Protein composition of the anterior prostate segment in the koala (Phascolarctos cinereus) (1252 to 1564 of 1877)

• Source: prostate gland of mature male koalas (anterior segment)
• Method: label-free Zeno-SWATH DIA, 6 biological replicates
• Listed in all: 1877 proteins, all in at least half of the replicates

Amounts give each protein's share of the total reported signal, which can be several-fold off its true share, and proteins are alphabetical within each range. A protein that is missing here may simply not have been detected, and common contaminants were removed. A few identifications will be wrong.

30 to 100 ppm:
• ABCF1 – ATP-binding cassette sub-family F member 1 isoform X1 [A0A6P5J6S3]
• ABI1 – Abl interactor 1 isoform X3 [A0A6P5KJZ3]
• ABLIM1 – Actin-binding LIM protein 1 isoform X4 [A0A6P5KE05]
• ACAA1 – 3-ketoacyl-CoA thiolase, peroxisomal [A0A6P5IMH5]
• ACADL – Long-chain specific acyl-CoA dehydrogenase, mitochondrial [A0A6P5M3T7]
• ACAT2 – acetyl-CoA C-acetyltransferase [A0A6P5KCU5]
• ACOT9 – Acyl-coenzyme A thioesterase 9, mitochondrial isoform X3 [A0A6P5KIS1]
• ADPRHL2 – ADP-ribosylhydrolase ARH3 [A0A6P5K2N9]
• ADSL – Adenylosuccinate lyase [A0A6P5K011]
• AEBP1 – adipocyte enhancer-binding protein 1 [A0A6P5K3K3]
• AGL – Glycogen debranching enzyme [A0A6P5LFB2]
• AHSA1 – Activator of 90 kDa heat shock protein ATPase homolog 1 [A0A6P5K8W4]
• ANP32E – Acidic leucine-rich nuclear phosphoprotein 32 family member [A0A6P5LNM2]
• AP1G1 – AP-1 complex subunit gamma [A0A6P5IAB0]
• AP2S1 – AP-2 complex subunit sigma [A0A6P5JL87]
• APEH – Acylamino-acid-releasing enzyme [A0A6P5LG55]
• APOH – Beta-2-glycoprotein 1 [A0A6P5LJ85]
• AQP5 – Aquaporin-5 [A0A6P5IRY7]
• ARL3 – ADP-ribosylation factor-like protein 3 [A0A6P5IWB5]
• ARL6IP1 – ADP-ribosylation factor-like protein 6-interacting protein 1 isoform X2 [A0A6P5IG38]
• ARVCF – Armadillo repeat protein deleted in velo-cardio-facial syndrome isoform X4 [A0A6P5L121]
• ASNA1 – ATPase ASNA1 isoform X1 [A0A6P5KYC6]
• ATAD1 – Outer mitochondrial transmembrane helix translocase [A0A6P5J8H9]
• ATP5H – ATP synthase subunit d, mitochondrial [A0A6P5LJ08]
• ATP6V1G1 – V-type proton ATPase subunit G [A0A6P5KKW5]
• ATP8 – ATP synthase protein 8 [Q1MWJ5]
• BCKDHB – 3-methyl-2-oxobutanoate dehydrogenase (2-methylpropanoyl-transferring) [A0A6P5JJ61]
• BCL2L13 – Bcl-2-like protein 13 isoform X1 [A0A6P5LG79]
• C1S – Complement C1s subcomponent [A0A6P5KVW0]
• CA3 – Carbonic anhydrase [A0A6P5L3Q2]
• CACNA2D1 – Voltage-dependent calcium channel subunit alpha-2/delta-1 isoform X2 [A0A6P5K4G7]
• CAPRIN1 – Caprin-1 isoform X2 [A0A6P5IB73]
• CASK – Peripheral plasma membrane protein CASK isoform X5 [A0A6P5IKU7]
• CCAR1 – Cell division cycle and apoptosis regulator protein 1 [A0A6P5J9L2]
• CCAR2 – Cell cycle and apoptosis regulator protein 2 [A0A6P5JJV2]
• CDA – Cytidine deaminase [A0A6P5J3B0]
• CDH13 – Cadherin-13 [A0A6P5KY13]
• CDK5 – Cell division protein kinase 5 [A0A6P5JR39]
• CDK5RAP3 – CDK5 regulatory subunit-associated protein 3 [A0A6P5LCE4]
• CELF1 – CUGBP Elav-like family member 1 isoform X1 [A0A6P5M3U0]
• CENPV – Centromere protein V [A0A6P5LVN0]
• CFI – Complement factor I isoform X1 [A0A6P5LGP7]
• CHMP2A – Charged multivesicular body protein 2a [A0A6P5J903]
• CLDN3 – Claudin [A0A6P5LS96]
• CLDN7 – Claudin [A0A6P5IK67]
• CLTB – Clathrin light chain [A0A6P5L850]
• CNN2 – Calponin [A0A6P5IS48]
• COASY – bifunctional coenzyme A synthase [A0A6P5JAZ6]
• COL4A2 – Collagen alpha-2(IV) chain [A0A6P5IU83]
• COPS3 – COP9 signalosome complex subunit 3 [A0A6P5IM08]
• COPS4 – COP9 signalosome complex subunit 4 [A0A6P5KGD7]
• COPS5 – COP9 signalosome complex subunit 5 [A0A6P5LJ17]
• COPS7A – COP9 signalosome complex subunit 7a [A0A6P5KVJ8]
• CPNE3 – Copine-3 [A0A6P5IXH1]
• CPSF6 – Cleavage and polyadenylation specificity factor subunit 6 [A0A6P5KJP6]
• CRAT – Carnitine O-acetyltransferase isoform X2 [A0A6P5IGS2]
• CRK – Adapter molecule crk [A0A6P5LZ93]
• CSDE1 – Cold shock domain-containing protein E1 isoform X2 [A0A6P5LKA6]
• CSPG4 – Chondroitin sulfate proteoglycan 4 [A0A6P5KWT7]
• CTSF – Cathepsin F [A0A6P5INZ8]
• CTTN – src substrate cortactin [A0A6P5IWA7]
• DAG1 – Dystroglycan 1 [A0A6P5L9K3]
• DAZAP1 – DAZ-associated protein 1 isoform X3 [A0A6P5M1E0]
• DBNL – Drebrin-like protein [A0A6P5IAW5]
• DBT – Dihydrolipoamide acetyltransferase component of pyruvate dehydrogenase complex [A0A6P5LB62]
• DCPS – m7GpppX diphosphatase [A0A6P5LEN0]
• DCTN4 – Dynactin subunit 4 [A0A6P5IMP4]
• DDX3X – RNA helicase [A0A6P5ILA0]
• DDX46 – RNA helicase [A0A6P5KPR3]
• DDX5 – Probable ATP-dependent RNA helicase DDX5 [A0A6P5LED5]
• DDX6 – RNA helicase [A0A6P5K671]
• DHRS7 – Dehydrogenase/reductase SDR family member 7 [A0A6P5KAW4]
• DHX15 – RNA helicase [A0A6P5KSY9]
• DNAJB1 – DnaJ homolog subfamily B member 1 isoform X1 [A0A6P5JN43]
• DNAJB11 – DnaJ homolog subfamily B member 11 [A0A6P5LS23]
• DNAJC10 – DnaJ homolog subfamily C member 10 [A0A6P5LU90]
• DPT – Dermatopontin [A0A6P5J8B1]
• DPYD – Dihydropyrimidine dehydrogenase [A0A6P5LBB0]
• DRG1 – Developmentally-regulated GTP-binding protein 1 [A0A6P5L634]
• DSP – Desmoplakin isoform X1 [A0A6P5MBJ9]
• ECHDC3 – Enoyl-CoA hydratase domain-containing protein 3, mitochondrial [A0A6P5LBI1]
• EFTUD2 – 116 kDa U5 small nuclear ribonucleoprotein component [A0A6P5L5D4]
• EIF3G – Eukaryotic translation initiation factor 3 subunit G [A0A6P5KXB3]
• EIF3I – Eukaryotic translation initiation factor 3 subunit I [A0A6P5K1V2]
• EIF3J – Eukaryotic translation initiation factor 3 subunit J [A0A6P5M9U8]
• EIF3K – Eukaryotic translation initiation factor 3 subunit K [A0A6P5JT96]
• EIF3L – Eukaryotic translation initiation factor 3 subunit L [A0A6P5JZM8]
• EIF3M – Eukaryotic translation initiation factor 3 subunit M [A0A6P5IC35]
• EIF4G1 – Eukaryotic translation initiation factor 4 gamma 1 isoform X1 [A0A6P5LRZ8]
• ERLIN2 – Erlin [A0A6P5K6L6]
• F11R – Junctional adhesion molecule A [A0A6P5J053]
• FAH – Fumarylacetoacetase [A0A6P5IK15]
• FAM213B – Prostamide/prostaglandin F synthase [A0A6P5JJS3]
• FAM3C – Protein FAM3C [A0A6P5ILI2]
• FBLN2 – Fibulin-2 isoform X1 [A0A6P5JRL8]
• FHL2 – Four and a half LIM domains protein 2 isoform X1 [A0A6P5KGH7]
• FLOT2 – Flotillin [A0A6P5I993]
• FUBP1 – Far upstream element-binding protein 1 isoform X1 [A0A6P5IPX1]
• FUBP3 – Far upstream element-binding protein 3 isoform X1 [A0A6P5J4G2]
• G6PD – Glucose-6-phosphate 1-dehydrogenase [A0A6P5JAW0]
• GAA – Lysosomal alpha-glucosidase [A0A6P5LEE2]
• GALK2 – N-acetylgalactosamine kinase [A0A6P5JRN7]
• GALM – Aldose 1-epimerase [A0A6P5JEE6]
• GCDH – Glutaryl-CoA dehydrogenase, mitochondrial [A0A6P5KZY0]
• GLB1 – Beta-galactosidase [A0A6P5KC28]
• GLIPR2 – Golgi-associated plant pathogenesis-related protein 1 isoform X1 [A0A6P5LP86]
• GLUL – Glutamine synthetase [A0A6P5K3Y3]
• GNAI1 – Guanine nucleotide-binding protein G(i) subunit alpha-1 [A0A6P5K566]
• GNAI3 – Guanine nucleotide-binding protein G(i) subunit alpha-3 [A0A6P5LIM5]
• GNB4 – Guanine nucleotide-binding protein subunit beta-4 [A0A6P5JQE9]
• GNG7 – Guanine nucleotide-binding protein subunit gamma [A0A6P5M4D4]
• GNS – N-acetylglucosamine-6-sulfatase [A0A6P5KLH6]
• GPM6A – Neuronal membrane glycoprotein M6-a [A0A6P5L579]
• GPT – alanine transaminase [A0A6P5KY67]
• GPX3 – Glutathione peroxidase [A0A6P5IM86]
• GRSF1 – G-rich sequence factor 1 [A0A6P5KF30]
• GSR – Glutathione reductase [A0A6P5LZM9]
• GTF2I – General transcription factor II-I isoform X5 [A0A6P5LSC8]
• HDHD2 – Haloacid dehalogenase-like hydrolase domain-containing protein 2 [A0A6P5KA47]
• HEBP2 – Heme-binding protein 2 [A0A6P5JEA1]
• HIBCH – 3-hydroxyisobutyryl-CoA hydrolase [A0A6P5KXG4]
• HMGN1 – Non-histone chromosomal protein HMG-14 [A0A6P5J5M1]
• HNRNPH3 – Heterogeneous nuclear ribonucleoprotein H3 isoform X2 [A0A6P5L6D3]
• HNRNPUL1 – Heterogeneous nuclear ribonucleoprotein U-like protein 1 isoform X2 [A0A6P5JIM0]
• HUWE1 – E3 ubiquitin-protein ligase HUWE1 [A0A6P5JVS7]
• IAH1 – 1-alkyl-2-acetylglycerophosphocholine esterase [A0A6P5KRG6]
• IARS2 – isoleucine--tRNA ligase [A0A6P5JW10]
• ISOC1 – Isochorismatase domain-containing protein 1 [A0A6P5M2R8]
• ITGA9 – Integrin alpha-9 [A0A6P5JUX9]
• ITPR1 – Inositol 1,4,5-trisphosphate receptor [A0A6P5IPT2]
• IVD – Isovaleryl-CoA dehydrogenase, mitochondrial [A0A6P5M936]
• KIAA1217 – Sickle tail protein homolog isoform X4 [A0A6P5JI65]
• KNG1 – Kininogen-1 isoform X2 [A0A6P5KG79]
• L1CAM – Neural cell adhesion molecule L1 isoform X4 [A0A6P5JF54]
• LEMD2 – LEM domain-containing protein 2 [A0A6P5LEH0]
• LIN7C – Protein lin-7 homolog [A0A6P5JQV3]
• LNPK – Endoplasmic reticulum junction formation protein lunapark [A0A6P5KM09]
• LOC110192397 – Haptoglobin [A0A6P5ID84]
• LOC110193025 – Charged multivesicular body protein 1b-2 [A0A6P5IGF6]
• LOC110194123 – peptidylprolyl isomerase [A0A6P5ILC3]
• LOC110194994 – Prostaglandin G/H synthase 1 [A0A6P5IMC6]
• LOC110198382 – Cytochrome c oxidase assembly factor 3 [A0A6P5J1N5]
• LOC110198427 – Nucleoside diphosphate kinase [A0A6P5J1W1]
• LOC110201160 – Ribosyldihydronicotinamide dehydrogenase [quinone]-like [A0A6P5JMS4]
• LOC110202043 – Quinone oxidoreductase PIG3-like isoform X3 [A0A6P5JHC7]
• LOC110202124 – Acidic leucine-rich nuclear phosphoprotein 32 family member [A0A6P5JHX4]
• LOC110202688 – Melanoma-associated antigen F1-like [A0A6P5JK11]
• LOC110204176 – NmrA-like family domain-containing protein 1 [A0A6P5JRY8]
• LOC110204790 – ferroxidase [A0A6P5JQK7]
• LOC110206794 – quinone oxidoreductase-like protein 2 [A0A6P5K3S1]
• LOC110208348 – Prostaglandin reductase 2 [A0A6P5KAG2]
• LOC110208550 – Sugar phosphate phosphatase [A0A6P5K9U2]
• LOC110209249 – protein-ribulosamine 3-kinase [A0A6P5KCG9]
• LOC110209299 – Cytochrome b-c1 complex subunit 6 [A0A6P5KF65]
• LOC110210247 – 26S proteasome non-ATPase regulatory subunit 7 [A0A6P5KJX5]
• LOC110210253 – Cytochrome b5 type B [A0A6P5KGL0]
• LOC110213567 – 24-hydroxycholesterol 7-alpha-hydroxylase [A0A6P5KWD0]
• LOC110216312 – RNA-binding protein Luc7-like [A0A6P5L7A2]
• LOC110216749 – Serine protease inhibitor Kazal-type 1-like [A0A6P5L7V5]
• LONP1 – Lon protease homolog, mitochondrial [A0A6P5IXS1]
• LRG1 – Leucine-rich alpha-2-glycoprotein [A0A6P5J7K5]
• LSM4 – U6 snRNA-associated Sm-like protein LSm4 [A0A6P5M217]
• LTBP4 – latent-transforming growth factor beta-binding protein 4 [A0A6P5JV03]
• LUC7L – RNA-binding protein Luc7-like 1 isoform X1 [A0A6P5LUH6]
• LYPLA2 – palmitoyl-protein hydrolase [A0A6P5K1C1]
• MAGT1 – Magnesium transporter protein 1 [A0A6P5ING5]
• MAP1S – microtubule-associated protein 1S [A0A6P5M472]
• MAP2K6 – mitogen-activated protein kinase kinase [A0A6P5LIX2]
• MDK – Midkine [A0A6P5MAN3]
• METTL7A – Methyltransferase-like protein 7A [A0A6P5IIC6]
• MRC2 – C-type mannose receptor 2 [A0A6P5L8X3]
• MSRB3 – Peptide-methionine (R)-S-oxide reductase [A0A6P5KLI7]
• MTDH – Protein LYRIC isoform X2 [A0A6P5IU54]
• MTHFD1L – formate--tetrahydrofolate ligase [A0A6P5KCG6]
• MTPN – Myotrophin [A0A6P5L611]
• NAGA – Alpha-galactosidase [A0A6P5K0C1]
• NAP1L4 – Nucleosome assembly protein 1-like 4 isoform X1 [A0A6P5IWA1]
• NASP – Nuclear autoantigenic sperm protein [A0A6P5KF14]
• NCALD – Neurocalcin-delta [A0A6P5J2Q3]
• NCAM1 – neural cell adhesion molecule 1 [A0A6P5KII6]
• NCKAP1 – Nck-associated protein 1 [A0A6P5LU80]
• NDUFA6 – NADH dehydrogenase [ubiquinone] 1 alpha subcomplex subunit 6 [A0A6P5K0C7]
• NDUFA8 – NADH dehydrogenase [ubiquinone] 1 alpha subcomplex subunit 8 [A0A6P5IQ70]
• NDUFB4 – NADH dehydrogenase [ubiquinone] 1 beta subcomplex subunit 4 [A0A6P5K7T8]
• NDUFB7 – NADH dehydrogenase [ubiquinone] 1 beta subcomplex subunit 7 [A0A6P5JN47]
• NDUFS5 – NADH dehydrogenase [ubiquinone] iron-sulfur protein 5 [A0A6P5K2N6]
• NDUFS7 – NADH dehydrogenase [ubiquinone] iron-sulfur protein 7, mitochondrial [A0A6P5M1Q1]
• NDUFV2 – NADH dehydrogenase [ubiquinone] flavoprotein 2, mitochondrial [A0A6P5K6X8]
• NEDD8 – Ubiquitin-like protein NEDD8 [A0A6P5J368]
• NFIC – Nuclear factor 1 [A0A6P5IS69]
• NIT2 – Omega-amidase NIT2 [A0A6P5LC48]
• NMNAT1 – Nicotinamide-nucleotide adenylyltransferase [A0A6P5J6R6]
• NPTN – Neuroplastin isoform X1 [A0A6P5KWE6]
• NSDHL – Sterol-4-alpha-carboxylate 3-dehydrogenase, decarboxylating isoform X2 [A0A6P5J993]
• NSFL1C – NSFL1 cofactor p47 [A0A6P5KNI5]
• NUDT21 – Cleavage and polyadenylation specificity factor subunit 5 [A0A6P5IRL7]
• NUDT5 – ADP-sugar pyrophosphatase isoform X1 [A0A6P5LF69]
• OLFML1 – Olfactomedin-like protein 1 [A0A6P5LRQ7]
• OSBP – Oxysterol-binding protein [A0A6P5JE89]
• OSGEP – N(6)-L-threonylcarbamoyladenine synthase [A0A6P5LIG2]
• OTUB1 – Ubiquitin thioesterase [A0A6P5IYQ6]
• PABPN1 – polyadenylate-binding protein 2 [A0A6P5IDG0]
• PARP1 – Poly [ADP-ribose] polymerase [A0A6P5JYN4]
• PCCB – Propionyl-CoA carboxylase beta chain, mitochondrial [A0A6P5K8E1]
• PCNA – Proliferating cell nuclear antigen [A0A6P5K6U5]
• PDCD10 – Programmed cell death protein 10 [A0A6P5JVZ0]
• PDIA5 – Protein disulfide-isomerase A5 [A0A6P5K9X7]
• PDK2 – Protein-serine/threonine kinase [A0A6P5L8Y5]
• PDXK – Pyridoxal kinase [A0A6P5J5E7]
• PEA15 – Astrocytic phosphoprotein PEA-15 [A0A6P5JPF0]
• PFKFB2 – 6-phosphofructo-2-kinase/fructose-2,6-bisphosphatase 2 [A0A6P5LMP6]
• PIN1 – Peptidyl-prolyl cis-trans isomerase [A0A6P5L172]
• PITPNB – Phosphatidylinositol transfer protein beta isoform [A0A6P5L1E4]
• PLCB4 – 1-phosphatidylinositol 4,5-bisphosphate phosphodiesterase [A0A6P5K7N3]
• PLS3 – Plastin-3 [A0A6P5I9U7]
• PLVAP – plasmalemma vesicle-associated protein [A0A6P5ISB8]
• PPA2 – inorganic diphosphatase [A0A6P5J8D1]
• PPM1B – Protein phosphatase 1B isoform X1 [A0A6P5LF58]
• PPME1 – Protein phosphatase methylesterase 1 [A0A6P5KI29]
• PPP1CA – Serine/threonine-protein phosphatase [A0A6P5IY94]
• PPP1R14A – Protein phosphatase 1 regulatory subunit 14 [A0A6P5JSU9]
• PPP2R2A – Serine/threonine-protein phosphatase 2A 55 kDa regulatory subunit B [A0A6P5LXY8]
• PRKAR2B – cAMP-dependent protein kinase type II-beta regulatory subunit [A0A6P5K4R5]
• PRPF8 – Pre-mRNA-processing-splicing factor 8 [A0A6P5LZG8]
• PSMB3 – Proteasome subunit beta [A0A6P5L6H5]
• PSMC2 – 26S proteasome regulatory subunit 7 [A0A6P5K5E0]
• PSMC4 – 26S proteasome regulatory subunit 6B [A0A6P5JFS8]
• PSMD11 – 26S proteasome non-ATPase regulatory subunit 11 [A0A6P5I9J4]
• PSMD12 – 26S proteasome non-ATPase regulatory subunit 12 isoform X1 [A0A6P5LDW4]
• PSMD14 – 26S proteasome non-ATPase regulatory subunit 14 isoform X2 [A0A6P5LQ72]
• PSMD6 – 26S proteasome non-ATPase regulatory subunit 6 [A0A6P5JKX6]
• PTBP3 – Polypyrimidine tract-binding protein 3 isoform X5 [A0A6P5JAD5]
• PTPA – Serine/threonine-protein phosphatase 2A activator [A0A6P5IH92]
• PTPN11 – Tyrosine-protein phosphatase non-receptor type [A0A6P5JMN6]
• PTRH2 – peptidyl-tRNA hydrolase [A0A6P5KRY7]
• PUF60 – Poly(U)-binding-splicing factor PUF60 [A0A6P5KXA3]
• PURB – Transcriptional activator protein Pur-beta [A0A6P5K3U6]
• QARS – glutamine--tRNA ligase [A0A6P5LAC1]
• RAB21 – Ras-related protein Rab-21 [A0A6P5ITY6]
• RALY – RNA-binding protein Raly isoform X3 [A0A6P5L7L5]
• RBM47 – RNA-binding protein 47 [A0A6P5KMJ5]
• RBP1 – Retinol-binding protein 1 [A0A6P5KAH3]
• RBP4 – Retinol-binding protein [A0A6P5IMC0]
• RCC1 – Regulator of chromosome condensation [A0A6P5K1K1]
• REXO2 – oligoribonuclease, mitochondrial [A0A6P5KLQ0]
• RHOG – Rho-related GTP-binding protein RhoG [A0A6P5IMY1]
• RNASE4 – Ribonuclease 4 [A0A6P5LLS1]
• RPS6KA3 – Ribosomal protein S6 kinase [A0A6P5KKQ8]
• SACM1L – Phosphatidylinositol-3-phosphatase SAC1 [A0A6P5KE90]
• SCARB2 – Lysosome membrane protein 2 [A0A6P5KHL2]
• SCFD1 – Sec1 family domain-containing protein 1 isoform X3 [A0A6P5LNC3]
• SCLY – Selenocysteine lyase [A0A6P5KGC6]
• SCP2 – Sterol carrier protein 2 [A0A6P5KG06]
• SEC24D – Protein transport protein Sec24D [A0A6P5LZM7]
• SEC62 – Translocation protein SEC62 [A0A6P5JWW5]
• SEPSECS – O-phosphoseryl-tRNA(Sec) selenium transferase [A0A6P5KQS7]
• SEPT6 – Septin [A0A6P5J8Y3]
• SF3B2 – Splicing factor 3B subunit 2 isoform X1 [A0A6P5IP75]
• SFRP1 – Secreted frizzled-related protein 1 [A0A6P5IT52]
• SHMT1 – Serine hydroxymethyltransferase [A0A6P5IPJ1]
• SIRT2 – NAD-dependent protein deacetylase [A0A6P5JIC9]
• SLC25A11 – Mitochondrial 2-oxoglutarate/malate carrier protein [A0A6P5IVB3]
• SLC4A1 – Anion exchange protein [A0A6P5L5B7]
• SNCG – Gamma-synuclein [A0A6P5L3V1]
• SNRPE – Small nuclear ribonucleoprotein E [A0A6P5LR57]
• SNX12 – Sorting nexin-12 [A0A6P5JM75]
• SNX3 – Sorting nexin-3 [A0A6P5LZB3]
• SNX6 – Sorting nexin [A0A6P5LTF9]
• SPON1 – Spondin-1 [A0A6P5LUT6]
• SRM – Spermidine synthase [A0A6P5J8F5]
• SRP54 – Signal recognition particle 54 kDa protein [A0A6P5KN55]
• SSRP1 – FACT complex subunit SSRP1 [A0A6P5JA12]
• STK38 – Serine/threonine-protein kinase 38 [A0A6P5LAU0]
• STRAP – Serine-threonine kinase receptor-associated protein [A0A6P5KZI8]
• STRBP – Spermatid perinuclear RNA-binding protein [A0A6P5IQ29]
• STXBP1 – Syntaxin-binding protein 1 [A0A6P5IGU8]
• SUN2 – SUN domain-containing protein 2 [A0A6P5JZN9]
• SYN2 – Synapsin-2 [A0A6P5JRJ2]
• SYNJ2BP – Synaptojanin-2-binding protein [A0A6P5K992]
• TACSTD2 – Tumor-associated calcium signal transducer 2 [A0A6P5KSM7]
• TARS – threonine--tRNA ligase [A0A6P5KYD6]
• TECR – very-long-chain enoyl-CoA reductase [A0A6P5JQI9]
• TFAM – Transcription factor A, mitochondrial [A0A6P5L6D8]
• THRAP3 – Thyroid hormone receptor-associated protein 3 [A0A6P5K2T7]
• THYN1 – Thymocyte nuclear protein 1 [A0A6P5ITN6]
• TM9SF2 – Transmembrane 9 superfamily member [A0A6P5IC98]
• TM9SF3 – Transmembrane 9 superfamily member [A0A6P5L6N9]
• TMED9 – Transmembrane emp24 domain-containing protein 9 isoform X1 [A0A6P5L8Y4]
• TMEM109 – Transmembrane protein 109 [A0A6P5JKS3]
• TMEM205 – Transmembrane protein 205 [A0A6P5L219]
• TMX4 – Thioredoxin-related transmembrane protein 4 isoform X1 [A0A6P5K784]
• TNPO1 – Transportin-1 [A0A6P5L6U9]
• TOP1 – DNA topoisomerase I [A0A6P5L8B9]
• TPRG1L – Tumor protein p63-regulated gene 1-like protein [A0A6P5J9Y6]
• TRA2B – Transformer-2 protein homolog beta isoform X1 [A0A6P5LSN8]
• TTC38 – Tetratricopeptide repeat protein 38 [A0A6P5JFL3]
• TTLL12 – Tubulin--tyrosine ligase-like protein 12 [A0A6P5K052]
• TTR – Transthyretin [A0A6P5KR87]
• U2AF2 – Splicing factor U2AF subunit [A0A6P5LML3]
• UBA3 – NEDD8-activating enzyme E1 catalytic subunit [A0A6P5LXF6]
• UBE2L3 – E2 ubiquitin-conjugating enzyme [A0A6P5L1N9]
• UFC1 – Ubiquitin-fold modifier-conjugating enzyme 1 [A0A6P5IZX8]
• UFD1 – Ubiquitin fusion degradation protein 1 homolog [A0A6P5L130]
• UGDH – UDP-glucose 6-dehydrogenase [A0A6P5KN27]
• UNC45A – protein unc-45 homolog A [A0A6P5IQB6]
• UPF1 – regulator of nonsense transcripts 1 [A0A6P5M1K3]
• UPP1 – Uridine phosphorylase [A0A6P5JJB3]
• USP7 – Ubiquitin carboxyl-terminal hydrolase 7 [A0A6P5J5H0]
• VARS – Valine--tRNA ligase [A0A6P5J6B9]
• VAT1L – Synaptic vesicle membrane protein VAT-1 homolog-like [A0A6P5INR7]
• VPS29 – Vacuolar protein sorting-associated protein 29 [A0A6P5IUK6]
• VWF – von Willebrand factor [A0A6P5KV94]
• XPNPEP1 – Xaa-Pro aminopeptidase 1 isoform X2 [A0A6P5KG66]